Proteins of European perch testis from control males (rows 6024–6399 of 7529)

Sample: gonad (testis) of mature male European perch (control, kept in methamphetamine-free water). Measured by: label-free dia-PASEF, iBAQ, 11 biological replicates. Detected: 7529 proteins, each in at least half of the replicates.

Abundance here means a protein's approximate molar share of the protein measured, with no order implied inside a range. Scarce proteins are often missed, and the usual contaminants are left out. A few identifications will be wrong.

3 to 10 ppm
A0A484BYA3, Neurobeachin-like protein 1
A0A484C057, C2H2-type domain-containing protein
A0A484C058, Collagen alpha-1(VII) chain-like
A0A484C1L2, BRCT domain-containing protein
A0A484C1S9, Connector enhancer of kinase suppressor of ras 2
A0A484C2B1, TOG domain-containing protein
A0A484C2N6, Ig-like domain-containing protein
A0A484C3M8, Cordon-bleu ubiquitin-like domain-containing protein
A0A484C4B8, Kinesin motor domain-containing protein
A0A484C4F9, 1-phosphatidylinositol 4,5-bisphosphate phosphodiesterase
A0A484C522, Myb-like domain-containing protein
A0A484C5P6, Mitogen-activated protein kinase kinase kinase
A0A484C5R5, Serine/threonine-protein kinase 11-interacting protein
A0A484C698, Rho-GAP domain-containing protein
A0A484C7B6, 1-phosphatidylinositol 4,5-bisphosphate phosphodiesterase
A0A484C7T3, Phosphatidic acid phosphatase type 2/haloperoxidase domain-containing protein
A0A484C8W3, Ig-like domain-containing protein
A0A484C9G8, Thrombospondin-1
A0A484C9R3, Dystrobrevin
A0A484CA81, ribonuclease H
A0A484CBM0, Plus3 domain-containing protein
A0A484CBV9, GLTSCR protein conserved domain-containing protein
A0A484CD40, Sarcosine dehydrogenase
A0A484CD93, G-protein coupled receptors family 2 profile 2 domain-containing protein
A0A484CDF0, Delta-aminolevulinic acid dehydratase
A0A484CFD8, Histone chaperone domain-containing protein
A0A484CG27, Peptidase M12B domain-containing protein
A0A484CG47, Rab-GAP TBC domain-containing protein
A0A484CG58, Unconventional myosin-VI
A0A484CHP8, Signal-induced proliferation-associated 1-like protein 1
A0A484CJL4, Tyrosine-protein kinase
A0A484CMC0, non-specific serine/threonine protein kinase
A0A484CMD9, Ribosomal protein S6 kinase
A0A484CNQ3, F-box domain-containing protein
A0A484CPH2, RING-type E3 ubiquitin transferase
A0A484CPY9, non-specific protein-tyrosine kinase
A0A484CQS1, DMAP1-binding domain-containing protein
A0A484CSD2, Myosin motor domain-containing protein
A0A484CSY1, StAR-related lipid transfer protein 13-like
A0A484CTR4, Calmodulin-binding domain-containing protein
A0A484CV31, BTB domain-containing protein
A0A484CV92, Dedicator of cytokinesis protein 9
A0A484CVG6, Cyclic nucleotide-binding domain-containing protein
A0A484CW42, C2H2-type domain-containing protein
A0A484CXA4, Rab-GAP TBC domain-containing protein
A0A484CY40, non-specific serine/threonine protein kinase
A0A484CY52, Small ribosomal subunit protein mS39
A0A484CYL7, Zinc finger and BTB domain-containing protein 11
A0A484CZ25, Epidermal growth factor receptor substrate 15-like 1
A0A484CZX5, Tyrosine-protein kinase receptor
A0A484D1K2, CCHC FOG-type domain-containing protein
A0A484D1T2, CCR4-NOT transcription complex subunit 1
A0A484D268, Ras-associating domain-containing protein
A0A484D3Z2, SET domain-containing protein
A0A484D4I6, C2H2-type domain-containing protein
A0A484D4P8, BTB domain-containing protein
A0A484D4T1, CG-1 domain-containing protein
A0A484D6I9, Beta-adaptin appendage C-terminal subdomain domain-containing protein
A0A484D7V4, Nonsense-mediated mRNA decay factor
A0A484D7Z6, HRDC domain-containing protein
A0A484D851, DH domain-containing protein
A0A484D8V0, PLAC domain-containing protein
A0A484DAL3, ETS domain-containing protein
A0A484DAQ4, Uncharacterized protein
A0A484DBG4, Crumbs cell polarity complex component 2b
A0A484DBK3, C2 DOCK-type domain-containing protein
A0A484DBN6, Small G protein signaling modulator 1-like
A0A484DBW0, C2H2-type domain-containing protein
A0A484DCM4, Tyrosine-protein kinase
A0A484DDG8, Global transcription activator SNF2L2
A0A484DDH4, Ubiquitin carboxyl-terminal hydrolase 48
A0A484DFJ3, Arginine-glutamic acid dipeptide (RE) repeats b
A0A484DHG7, guanylate cyclase
A0A484DHR8, Homeobox domain-containing protein
A0A484DHS5, PH domain-containing protein
A0A484DI03, Bromo domain-containing protein
A0A484DJR7, C2 domain-containing protein
A0A484DKR3, Ubinuclein middle domain-containing protein
A0A484DM61, non-specific serine/threonine protein kinase
A0A484DMR6, MICAL-like protein 1
A0A484DMY0, CKK domain-containing protein
A0A484DPB3, DNA replication ATP-dependent helicase/nuclease
A0A484DPU6, Huntingtin
A0A484DQE8, SAM domain-containing protein
A0A484DQH2, C2H2-type domain-containing protein
A0A6A5DMU2, Calcium/calmodulin-dependent serine protein kinase b
A0A6A5DNV0, DMAP1-binding domain-containing protein
A0A6A5DP84, Uncharacterized protein
A0A6A5DQD5, ABC-type glutathione-S-conjugate transporter
A0A6A5DRD3, DH domain-containing protein
A0A6A5DS06, BTAF1 RNA polymerase II, B-TFIID transcription factor-associated
A0A6A5DSC1, C2H2-type domain-containing protein
A0A6A5DTD6, PDZ domain-containing protein
A0A6A5DTU4, Protein FAM184A/B N-terminal domain-containing protein
A0A6A5DUK2, Sema domain-containing protein
A0A6A5DVH1, Brother of CDO
A0A6A5DVL5, Collectin-12
A0A6A5DWX2, RRM domain-containing protein
A0A6A5DXX0, Cohesin subunit SA
A0A6A5DY38, Septin-type G domain-containing protein
A0A6A5DZ97, RRM domain-containing protein
A0A6A5E1H6, C2H2-type domain-containing protein
A0A6A5E1S8, Voltage-dependent T-type calcium channel subunit alpha
A0A6A5E248, Myomesin-1
A0A6A5E2Q6, Chorein N-terminal domain-containing protein
A0A6A5E4U2, Cadherin domain-containing protein
A0A6A5E574, Macrophage mannose receptor 1-like
A0A6A5E623, PWWP domain-containing protein
A0A6A5E699, C2 domain-containing protein
A0A6A5E6R3, Alpha-N-acetylglucosaminidase
A0A6A5E732, FAT atypical cadherin 3b
A0A6A5E733, Kinesin motor domain-containing protein
A0A6A5E8B1, Mitogen-activated protein kinase kinase kinase kinase
A0A6A5EAH7, Proteasome activator complex subunit 4 C-terminal domain-containing protein
A0A6A5EB07, Myosin VB
A0A6A5EDR5, Angiomotin C-terminal domain-containing protein
A0A6A5EF85, ATP-binding cassette, sub-family B (MDR/TAP), member 4
A0A6A5EFQ8, Ena/VASP-like protein
A0A6A5EG50, ARID domain-containing protein
A0A6A5EHE5, 1-phosphatidylinositol 4,5-bisphosphate phosphodiesterase
A0A6A5EHU8, Ankyrin-3-like
A0A6A5EI39, Disintegrin domain-containing protein
A0A6A5EJ22, Ig-like domain-containing protein
A0A6A5EK18, Guanylate cyclase
A0A6A5ELH4, Anaphase-promoting complex subunit 4-like WD40 domain-containing protein
A0A6A5ELM2, Lethal giant larvae homologue 2 domain-containing protein
A0A6A5ELP1, Protein kinase C
A0A6A5ELQ8, Uncharacterized protein
A0A6A5EM47, 1-phosphatidylinositol 4,5-bisphosphate phosphodiesterase gamma
A0A6A5ENZ5, Cytoplasmic protein
A0A6A5EPR7, VWFA domain-containing protein
A0A6A5EQS2, 1-phosphatidylinositol 4,5-bisphosphate phosphodiesterase
A0A6A5ERE1, FYVE-type domain-containing protein
A0A6A5ERM1, F-box domain-containing protein
A0A6A5ESG5, UDENN domain-containing protein
A0A6A5ET71, Cullin family profile domain-containing protein
A0A6A5ETP5, dolichyl-diphosphooligosaccharide--protein glycotransferase
A0A6A5ETV8, Myomesin-2
A0A6A5EU00, Argonaute3
A0A6A5EU21, UDENN domain-containing protein
A0A6A5EUP6, Groucho/TLE N-terminal Q-rich domain-containing protein
A0A6A5EUS2, FYVE and coiled-coil domain-containing protein 1
A0A6A5EWE8, Conserved oligomeric Golgi complex subunit 1
A0A6A5EWX4, PH domain-containing protein
A0A6A5EXG1, ubiquitinyl hydrolase 1
A0A6A5EXX7, PDZ domain-containing protein
A0A6A5EY06, C2H2-type domain-containing protein
A0A6A5EY09, Alpha-mannosidase
A0A6A5EY11, YEATS domain-containing protein 2
A0A6A5F0Q7, protein kinase C
A0A6A5F2V8, Sema domain-containing protein
A0A6A5F347, Mdm2-binding protein
A0A6A5F393, Guanine nucleotide exchange factor DBS
A0A6A5F3G0, DUF2428 domain-containing protein
A0A6A5F3T2, C2H2-type domain-containing protein
A0A6A5F440, ADAM10 endopeptidase
A0A6A5F4A2, HECT-type E3 ubiquitin transferase
A0A6A5F4W5, [histone H3]-trimethyl-L-lysine(9) demethylase
A0A6A5F511, Receptor-type tyrosine-protein phosphatase F
A0A6A5F5M5, Uncharacterized protein
A0A6A5F5P6, RNA helicase
A0A6A5F5P7, Oxysterol-binding protein
A0A6A5F625, Uncharacterized protein
A0A6A5F696, Anoctamin
A0A6A5F6B9, Homeobox domain-containing protein
A0A6A5F7R5, NACHT domain-containing protein
A0A6A5F7U3, GYF domain-containing protein
A0A6A5F9A7, TAFH domain-containing protein
A0A6A5F9W2, Gamma-tubulin complex component
A0A6A5F9Z2, Uncharacterized protein
A0A6A5FA74, C2H2-type domain-containing protein
A0A6A5FBB6, C2H2-type domain-containing protein
A0A6A5FBE4, C2H2-type domain-containing protein
A0A6A5FBX8, UNC-45/Cro1/She4 central domain-containing protein
A0A6A5FCU7, threonine--tRNA ligase
A0A6A5FCZ0, Dedicator of cytokinesis protein 5
A0A6A5FD27, DNA topoisomerase I
A0A6A5FDZ8, Spectrin beta chain
A0A6A5FFV0, HECT domain-containing protein
A0A6A5FG21, Myelin transcription factor 1 domain-containing protein
A0A6A5FGJ2, Sema domain-containing protein
A0A6A5FHH9, Uncharacterized protein
A0A6A5FHM5, DMAP1-binding domain-containing protein
A0A6A5FIN2, PDZ domain-containing protein
A0A6A5FJT8, DH domain-containing protein
A0A6A5FKT1, LIM zinc-binding domain-containing protein
A0A6A5FMG2, Uncharacterized protein
A0A6A5FMW0, B3/B4 tRNA-binding domain-containing protein
A0A6A5FNI7, EF-hand domain-containing protein
A0A6A5FNW5, Amino acid transporter
A0A6A5FP08, Anaphase-promoting complex subunit 4 WD40 domain-containing protein
A0A6A5FQX6, Tudor domain-containing protein 7
A0A6A5FR92, non-specific serine/threonine protein kinase
A0A6A5FR94, protein kinase C
A0A6A5FRG3, GRF-type domain-containing protein
A0A6A5FRK6, Phosphodiesterase
A0A6A5FRS9, Rho-GAP domain-containing protein
EPR50_G00001180, ADAMTS-like protein 3
EPR50_G00009660, RWD domain-containing protein
EPR50_G00012620, Phosphodiesterase
EPR50_G00013320, FHA domain-containing protein
EPR50_G00013670, RRM domain-containing protein
EPR50_G00015480, SH3 domain-containing protein
EPR50_G00016280, Fibronectin type-III domain-containing protein
EPR50_G00017050, Sister chromatid cohesion protein PDS5 homolog A
EPR50_G00034770, DNA replication licensing factor MCM2
EPR50_G00036070, Immunoglobulin-like and fibronectin type III domain-containing protein 1
EPR50_G00046260, PP1-binding domain-containing protein
EPR50_G00046630, Cytospin-A
EPR50_G00046810, Condensin complex subunit 2
EPR50_G00052420, Centrosomal protein 78
EPR50_G00055500, C2H2-type domain-containing protein
EPR50_G00056960, SSD domain-containing protein
EPR50_G00057890, Anaphylatoxin-like domain-containing protein
EPR50_G00059240, Brevican
EPR50_G00060940, CARD domain-containing protein
EPR50_G00062880, Atrophin 1
EPR50_G00074560, Non-specific serine/threonine protein kinase
EPR50_G00077730, PGC-1 and ERR-induced regulator in muscle protein 1
EPR50_G00081590, Corticotropin-releasing factor domain-containing protein
EPR50_G00086250, RING-type E3 ubiquitin transferase
EPR50_G00088230, Kinesin-like protein
EPR50_G00088450, Uncharacterized protein
EPR50_G00090880, Microtubule-associated protein 1A
EPR50_G00091730, Cortactin-binding protein 2
EPR50_G00094710, Carrier domain-containing protein
EPR50_G00097450, Histone-lysine N-methyltransferase, H3 lysine-79 specific
EPR50_G00099100, BTB domain-containing protein
EPR50_G00101350, PIN domain-containing protein
EPR50_G00102910, PPM-type phosphatase domain-containing protein
EPR50_G00104120, RRM domain-containing protein
EPR50_G00104250, Uncharacterized protein
EPR50_G00104650, Cadherin domain-containing protein
EPR50_G00108710, poly(A)-specific ribonuclease
EPR50_G00117760, FERM, ARHGEF and pleckstrin domain-containing protein 1
EPR50_G00119960, Spondin-like TSP1 domain-containing protein
EPR50_G00122350, Uncharacterized protein
EPR50_G00124490, Rho-GAP domain-containing protein
EPR50_G00125430, Tenascin-R
EPR50_G00131480, Trimethylguanosine synthase
EPR50_G00135990, Myosin motor domain-containing protein
EPR50_G00141410, RING-type E3 ubiquitin transferase
EPR50_G00155930, RH1 domain-containing protein
EPR50_G00156230, Voltage-dependent P/Q-type calcium channel subunit alpha-1A
EPR50_G00157990, SRCR domain-containing protein
EPR50_G00159460, Dynein axonemal assembly factor 8
EPR50_G00159510, ubiquitinyl hydrolase 1
EPR50_G00160230, 2',3'-cyclic-nucleotide 3'-phosphodiesterase
EPR50_G00160870, Anion exchange protein
EPR50_G00160880, AIG1-type G domain-containing protein
EPR50_G00166120, protein kinase C
EPR50_G00171510, Zmp:0000000846
EPR50_G00174330, C2H2-type domain-containing protein
EPR50_G00181690, C2H2-type domain-containing protein
EPR50_G00182040, Kinesin motor domain-containing protein
EPR50_G00185010, Kinesin motor domain-containing protein
EPR50_G00190060, Laminin subunit alpha-2
EPR50_G00190830, DNA-dependent metalloprotease SPRTN
EPR50_G00193200, RING-type E3 ubiquitin transferase
EPR50_G00194730, Crossover junction endonuclease MUS81
EPR50_G00198490, IRS-type PTB domain-containing protein
EPR50_G00201370, A kinase (PRKA) anchor protein 6
EPR50_G00201960, Beta/gamma crystallin 'Greek key' domain-containing protein
EPR50_G00209380, Calponin-homology (CH) domain-containing protein
EPR50_G00210180, Fibronectin type-III domain-containing protein
EPR50_G00211100, Helicase C-terminal domain-containing protein
EPR50_G00215600, FHA domain-containing protein
EPR50_G00216740, TNRC6 PABC binding domain-containing protein
EPR50_G00219310, CCHC-type domain-containing protein
EPR50_G00223560, RabBD domain-containing protein
EPR50_G00224880, Phosphoinositide phospholipase C
EPR50_G00226250, Protein kinase domain-containing protein
EPR50_G00227260, BCLAF1 and THRAP3 family member 3
EPR50_G00231080, Zinc finger piccolo-type domain-containing protein
EPR50_G00235780, C2H2-type domain-containing protein
EPR50_G00236680, Insulin receptor substrate 2
EPR50_G00236780, Rho-GAP domain-containing protein
EPR50_G00237020, Abnormal spindle-like microcephaly-associated protein ASH domain-containing protein
EPR50_G00238740, Striated muscle preferentially expressed protein kinase-like
EPR50_G00239050, Cortactin-binding protein-2 N-terminal domain-containing protein
EPR50_G00239160, Calponin-homology (CH) domain-containing protein
EPR50_G00241290, VPS9 domain-containing protein
EPR50_G00244410, Adenomatous polyposis coli protein basic domain-containing protein
PFLUV_G00002720, PDZ domain-containing protein
PFLUV_G00004650, Myosin motor domain-containing protein
PFLUV_G00007970, A-kinase anchor protein 2 C-terminal domain-containing protein
PFLUV_G00011480, Sorbin and SH3 domain-containing protein 2
PFLUV_G00012410, IF rod domain-containing protein
PFLUV_G00013130, BTB domain-containing protein
PFLUV_G00014630, Uncharacterized protein
PFLUV_G00027650, C2H2-type domain-containing protein
PFLUV_G00035770, Calponin-homology (CH) domain-containing protein
PFLUV_G00045250, Uncharacterized protein
PFLUV_G00048140, Polyhomeotic-like protein 2
PFLUV_G00056150, NAC-A/B domain-containing protein
PFLUV_G00061950, Agrin
PFLUV_G00063940, non-specific serine/threonine protein kinase
PFLUV_G00067010, Homeobox protein cut-like
PFLUV_G00067100, Condensin complex subunit 2
PFLUV_G00073400, Groucho/TLE N-terminal Q-rich domain-containing protein
PFLUV_G00074950, SH3 domain-containing protein
PFLUV_G00077340, Peptidase C80 domain-containing protein
PFLUV_G00077830, Regulator of G-protein signaling 3
PFLUV_G00081790, SOGA coiled-coil domain-containing protein
PFLUV_G00082080, Polymerase nucleotidyl transferase domain-containing protein
PFLUV_G00084670, DNA repair and recombination protein RAD54B
PFLUV_G00087120, HMG box domain-containing protein
PFLUV_G00089300, ubiquitinyl hydrolase 1
PFLUV_G00089710, Collagen alpha-1(XXVIII) chain
PFLUV_G00092300, C2H2-type domain-containing protein
PFLUV_G00100290, Gamma-tubulin complex component 6
PFLUV_G00100380, G-protein coupled receptors family 1 profile domain-containing protein
PFLUV_G00101090, PHD and RING finger domain-containing protein 1
PFLUV_G00102010, C3H1-type domain-containing protein
PFLUV_G00102050, RNA polymerase II assembly factor Rtp1 C-terminal domain-containing protein
PFLUV_G00116920, Microtubule-associated tumor suppressor 1 homolog
PFLUV_G00125940, Cohesin subunit SA
PFLUV_G00126330, Uncharacterized protein
PFLUV_G00130680, Thrombospondin-like N-terminal domain-containing protein
PFLUV_G00136570, Collagen IV NC1 domain-containing protein
PFLUV_G00136780, non-specific serine/threonine protein kinase
PFLUV_G00138810, TROVE domain-containing protein
PFLUV_G00142410, Extended synaptotagmin-like protein 3
PFLUV_G00145330, NADH-ubiquinone oxidoreductase 75 kDa subunit, mitochondrial
PFLUV_G00146050, G-protein coupled receptors family 3 profile domain-containing protein
PFLUV_G00148420, Centromere protein J C-terminal domain-containing protein
PFLUV_G00148990, Ras-associating domain-containing protein
PFLUV_G00151280, Collagen alpha-1(XXVIII) chain
PFLUV_G00151450, Fork-head domain-containing protein
PFLUV_G00153350, Protein TOPAZ1
PFLUV_G00156800, Pericentrin/AKAP-450 centrosomal targeting domain-containing protein
PFLUV_G00156810, Pericentrin/AKAP-450 centrosomal targeting domain-containing protein
PFLUV_G00161410, C2H2-type domain-containing protein
PFLUV_G00162260, Ankyrin-2-like
PFLUV_G00162880, Phosphatidylinositol-3,5-bisphosphate 3-phosphatase
PFLUV_G00165330, RRM domain-containing protein
PFLUV_G00168340, FERM domain-containing protein
PFLUV_G00171480, B30.2/SPRY domain-containing protein
PFLUV_G00171760, RNA methyltransferase
PFLUV_G00176040, PHD-type domain-containing protein
PFLUV_G00191710, Microtubule-associated tumor suppressor candidate 2
PFLUV_G00193990, Androgen receptor
PFLUV_G00194280, Uncharacterized protein
PFLUV_G00199290, TSC complex subunit 1b
PFLUV_G00200900, SH3 domain-containing protein
PFLUV_G00201780, Ciliogenesis and planar polarity effector 1
PFLUV_G00207850, DNA polymerase zeta catalytic subunit
PFLUV_G00208370, Myb-like domain-containing protein
PFLUV_G00217760, NACHT domain-containing protein
PFLUV_G00218610, Uncharacterized protein
PFLUV_G00219800, SEC7 domain-containing protein
PFLUV_G00224990, Kinesin motor domain-containing protein
PFLUV_G00227610, Uncharacterized protein
PFLUV_G00231980, Triacylglycerol lipase
PFLUV_G00235990, Ig-like domain-containing protein
PFLUV_G00236240, Tetratricopeptide repeat protein 7 N-terminal domain-containing protein
PFLUV_G00237720, Reverse transcriptase domain-containing protein
PFLUV_G00239790, SRC kinase signaling inhibitor 1
PFLUV_G00240140, Helicase ATP-binding domain-containing protein
PFLUV_G00242220, poly(ADP-ribose) glycohydrolase
PFLUV_G00243680, PH domain-containing protein
PFLUV_G00243910, non-specific serine/threonine protein kinase
PFLUV_G00245410, Uncharacterized protein
PFLUV_G00253890, Rho GTPase-activating protein 29
PFLUV_G00254160, Nck-associated protein 5 C-terminal domain-containing protein
PFLUV_G00256350, Phosphoinositide phospholipase C
PFLUV_G00256910, WD repeat-containing protein 97
PFLUV_G00257060, Mannose receptor C-type 1
PFLUV_G00259020, SAM domain-containing protein
PFLUV_G00264510, non-specific serine/threonine protein kinase
PFLUV_G00266660, Anoctamin
PFLUV_G00270160, Nck-associated protein 5 C-terminal domain-containing protein
PFLUV_G00270520, Cyclic nucleotide-binding domain-containing protein
PFLUV_G00273910, UNC80 domain-containing protein
PFLUV_G00276880, Adenosine deaminase RNA specific B1a
PFLUV_G00277150, Fibronectin type-III domain-containing protein